Proteome of primary human renal proximal tubule epithelial cells 12 hours after BK polyomavirus infection (1 to 304 of 6399)

Primary human renal proximal tubule epithelial cells were infected with BK polyomavirus (Dunlop strain) at a multiplicity of 5 and harvested after 12 hours, a point that falls within the entry and early phase of infection. At this stage the viral genome is still being delivered to the nucleus and early genes such as large T antigen are only starting to be expressed. Whole-cell proteins were measured by tandem mass tag labelling with MS3 quantification.

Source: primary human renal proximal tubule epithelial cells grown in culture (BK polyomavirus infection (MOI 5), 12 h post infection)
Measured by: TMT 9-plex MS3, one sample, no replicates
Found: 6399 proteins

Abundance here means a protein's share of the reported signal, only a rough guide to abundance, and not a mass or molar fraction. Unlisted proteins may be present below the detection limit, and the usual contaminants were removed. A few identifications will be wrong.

rank,gene,protein_id,share (ppm)
1,AHNAK,Q09666,19000
2,MYH9,P35579,9200
3,PLEC,Q15149,7400
4,FLNA,P21333,6400
5,PKM,P14618,5500
6,SPTAN1,Q13813,4900
7,ENO1,P06733,4800
8,VIM,P08670,4600
9,HSPA8,P11142,4400
10,GAPDH,P04406,4200
11,PFN1,P07737,3800
12,ACTN4,O43707,3800
13,HSP90AA1,P07900,3600
14,SPTBN1,Q01082,3600
15,TLN1,Q9Y490,3600
16,VCL,P18206,3500
17,EEF2,P13639,3500
18,FLNB,O75369,3400
19,DYNC1H1,Q14204,2900
20,NME1-NME2,Q32Q12,2700
21,MSN,P26038,2700
22,HSP90AB1,P08238,2600
23,TUBB3,Q13509,2600
24,TUBA1C,F5H5D3,2600
25,ACTA2,P62736,2500
26,P4HB,P07237,2500
27,MYH10,P35580,2500
28,HSPA5,P11021,2500
29,MAP4,E7EVA0,2400
30,CNDP2,Q96KP4,2300
31,PDIA4,P13667,2300
32,LDHA,P00338,2300
33,HSP90B1,P14625,2300
34,TPI1,P60174,2300
35,EZR,P15311,2200
36,HSPA9,P38646,2100
37,MACF1,H3BQK9,2000
38,EEF1A1,P68104,2000
39,TGM2,P21980,2000
40,CANX,P27824,2000
41,ACTN1,P12814,2000
42,LMNA,P02545,2000
43,ACLY,P53396,1900
44,ALDOA,P04075,1900
45,PDIA3,P30101,1900
46,FLNC,Q14315,1900
47,AHNAK2,Q8IVF2,1800
48,IQGAP1,P46940,1800
49,ATP5F1A,P25705,1800
50,PRKDC,P78527,1800
51,EPRS1,P07814,1800
52,CLTC,Q00610,1700
53,ANXA4,P09525,1700
54,MVP,Q14764,1700
55,CAPNS1,P04632,1700
56,AKAP12,Q02952,1700
57,STIP1,P31948,1700
58,RPS3,P23396,1700
59,LGALS1,P09382,1600
60,RPL5,P46777,1600
61,RPL3,P39023,1600
62,HSPD1,P10809,1600
63,FASN,P49327,1600
64,SYNE2,Q8WXH0,1600
65,PGAM1,P18669,1500
66,FN1,P02751,1500
67,CAP1,Q01518,1500
68,PRDX1,Q06830,1500
69,MDH2,P40926,1500
70,LDHB,P07195,1500
71,TUBB4B,P68371,1500
72,CCT8,P50990,1500
73,RPL32,F8W727,1500
74,TKT,P29401,1500
75,GCN1,Q92616,1400
76,CAST,P20810,1400
77,EEF1G,P26641,1400
78,ANPEP,P15144,1400
79,CCT5,P48643,1400
80,CSTB,P04080,1400
81,PGK1,P00558,1400
82,LRPPRC,P42704,1400
83,NCL,P19338,1400
84,GPI,P06744,1400
85,NEFM,P07197,1300
86,PDCD6IP,Q8WUM4,1300
87,NNT,Q13423,1300
88,RPS4X,P62701,1300
89,TUFM,P49411,1300
90,PFKP,Q01813,1300
91,ANXA6,P08133,1300
92,ITGA3,P26006,1300
93,CFL1,E9PK25,1300
94,PGK2,P07205,1300
95,CCT2,P78371,1300
96,MTHFD1,F5H2F4,1300
97,ATP5F1B,P06576,1200
98,RRBP1,Q9P2E9,1200
99,HSPA4,P34932,1200
100,YWHAE,P62258,1200
101,TAGLN2,P37802,1200
102,TLN2,Q9Y4G6,1200
103,RPL13A,M0QYS1,1200
104,MAP1B,P46821,1100
105,XRCC6,P12956,1100
106,EIF3A,Q14152,1100
107,RPS9,P46781,1100
108,COPA,P53621,1100
109,ILF3,Q12906,1100
110,HNRNPM,P52272,1100
111,RPN1,P04843,1100
112,VDAC1,P21796,1100
113,RPL19,P84098,1100
114,MYL6,G3V1V0,1100
115,TPM1,Q6ZN40,1100
116,TPR,P12270,1100
117,HDLBP,Q00341,1100
118,TPT1,Q5W0H4,1100
119,ATP1A1,P05023,1100
120,IMMT,Q16891,1100
121,H4C1,P62805,1100
122,ITGB1,P05556,1000
123,SRP14,P37108,1000
124,CCT3,P49368,1000
125,HADHA,P40939,1000
126,RPL10,P27635,1000
127,RPL8,P62917,1000
128,PYGB,P11216,1000
129,KTN1,Q86UP2,1000
130,EIF4G1,Q04637,1000
131,S100A6,P06703,990
132,WDR1,O75083,990
133,RPL4,P36578,980
134,TALDO1,P37837,980
135,ANXA5,P08758,980
136,CTSB,P07858,980
137,GNS,F6S8M0,980
138,RPS3A,P61247,970
139,SFPQ,P23246,970
140,VCP,P55072,970
141,NNMT,P40261,970
142,CCT4,P50991,960
143,PRDX6,P30041,960
144,TES,Q9UGI8,960
145,UBA1,P22314,940
146,CALR,P27797,930
147,ATP5F1C,P36542,930
148,G6PD,P11413,930
149,PPIA,P62937,930
150,NIBAN2,Q96TA1,920
151,HMGB1,P09429,920
152,RPS6,P62753,920
153,ANXA1,P04083,910
154,DBI,P07108,910
155,NPM1,P06748,900
156,ARPC2,O15144,900
157,CS,O75390,900
158,RPS13,P62277,900
159,RPS2,P15880,890
160,RPS10,P46783,890
161,HNRNPA2B1,P22626,890
162,EEA1,Q15075,880
163,HEXB,P07686,880
164,HNRNPK,P61978,880
165,RPL35A,P18077,880
166,SND1,Q7KZF4,870
167,BCAP31,P51572,870
168,SQOR,Q9Y6N5,860
169,ECHS1,P30084,860
170,XRCC5,P13010,860
171,HNRNPU,Q00839,850
172,ATP2A2,P16615,840
173,CCT6A,P40227,840
174,NONO,Q15233,830
175,PA2G4,Q9UQ80,830
176,ACO2,A2A274,830
177,AMACR,Q9UHK6,820
178,RPLP0,P05388,820
179,LTA4H,P09960,820
180,RPL17,P18621,810
181,RPL18A,Q02543,810
182,RPL6,Q02878,810
183,RPL34,P49207,810
184,NPEPPS,P55786,810
185,CALD1,Q05682,800
186,SEPTIN9,Q9UHD8,800
187,PLIN3,O60664,800
188,RPL23A,P62750,800
189,ADH5,P11766,790
190,IARS1,P41252,790
191,CAPN2,P17655,780
192,PRDX5,P30044,780
193,CTNND1,O60716,770
194,SEC31A,D6REX3,770
195,CD44,P16070,760
196,RANBP2,P49792,750
197,PSMD1,Q99460,750
198,PLCB4,Q15147,750
199,ST13,P50502,740
200,NAMPT,P43490,740
201,PFKM,P08237,740
202,TXN,P10599,740
203,AP2B1,P63010,740
204,CBR1,P16152,730
205,IMPDH2,P12268,730
206,GOLGA4,Q13439,730
207,VPS4B,O75351,730
208,GOLGB1,Q14789,720
209,HSD17B4,P51659,720
210,AK2,P54819,720
211,DDX21,Q9NR30,720
212,LGALS3,P17931,710
213,RPL36A,J3KQN4,710
214,UBA6,A0AVT1,710
215,TJP1,G3V1L9,710
216,SNRNP200,O75643,710
217,HADHB,P55084,700
218,SLC25A24,Q6NUK1,700
219,GARS1,P41250,700
220,IDH2,P48735,700
221,GLUD1,P00367,700
222,RPS11,P62280,700
223,HNRNPAB,Q99729,690
224,GSN,P06396,690
225,HSPE1,P61604,690
226,CTTN,Q14247,690
227,CCT7,Q99832,690
228,CORO1C,Q9ULV4,690
229,UGGT1,Q9NYU2,680
230,UBR4,Q5T4S7,680
231,DCTN1,Q14203,680
232,PARP4,Q9UKK3,680
233,COPG1,Q9Y678,680
234,TOMM70,O94826,680
235,LAP3,P28838,680
236,HNRNPC,P07910,680
237,HSPB1,P04792,670
238,GSTO1,P78417,670
239,TFRC,P02786,670
240,TRIM28,Q13263,670
241,FKBP4,Q02790,670
242,EPHX1,P07099,670
243,PABPC1,P11940,660
244,AHCY,P23526,660
245,EIF5B,O60841,660
246,EIF5A,P63241,660
247,FLII,Q13045,660
248,PRRC2C,Q9Y520,660
249,PRPF8,Q6P2Q9,660
250,DPP4,P27487,650
251,RPS15,K7ELC2,650
252,DDX17,Q92841,650
253,EIF4B,E7EX17,650
254,RPL26,P61254,640
255,DHX9,Q08211,640
256,EPB41L2,O43491,640
257,ACTB,P60709,640
258,GLOD4,Q9HC38,630
259,HSPH1,Q92598,630
260,EIF4A1,P60842,630
261,ESD,P10768,630
262,NHERF1,O14745,630
263,PYGL,P06737,630
264,COPB2,P35606,630
265,DECR1,Q16698,630
266,TJP2,Q9UDY2,630
267,RPL27A,P46776,630
268,MYO1C,O00159,620
269,CLIC4,Q9Y696,620
270,TNC,P24821,620
271,SAR1B,Q9Y6B6,620
272,HIST1H2BN,U3KQK0,620
273,DDX3X,O00571,620
274,OLA1,J3KQ32,620
275,HUWE1,Q7Z6Z7,620
276,HNRNPR,O43390,620
277,PSMC4,P43686,610
278,AKR1C3,P42330,610
279,SHMT2,P34897,610
280,DHX15,O43143,610
281,CHMP2A,M0R1T5,600
282,TOP1,P11387,600
283,IDH1,O75874,600
284,PARP1,P09874,600
285,PHB2,Q99623,600
286,PSMD2,Q13200,600
287,HNRNPL,P14866,600
288,AP2A1,O95782,600
289,RPL31,P62899,600
290,SYNCRIP,O60506,600
291,SSB,P05455,600
292,CORO1B,Q9BR76,600
293,EIF2S2,P20042,590
294,CTNNA1,P35221,590
295,THBS1,P07996,590
296,RPL27,K7ELC7,590
297,GFPT1,Q06210,590
298,PRKCSH,K7ELL7,590
299,ACAT1,P24752,590
300,MYLK,Q15746,590
301,CKAP5,Q14008,580
302,SEPTIN2,Q15019,580
303,ATIC,P31939,580
304,EEF1D,E9PRY8,580

As expected for whole cultured epithelial cells, the most abundant proteins are cytoskeletal scaffolds, glycolytic enzymes, heat shock proteins and ER chaperones. Viral proteins are not detected among the top-ranked entries.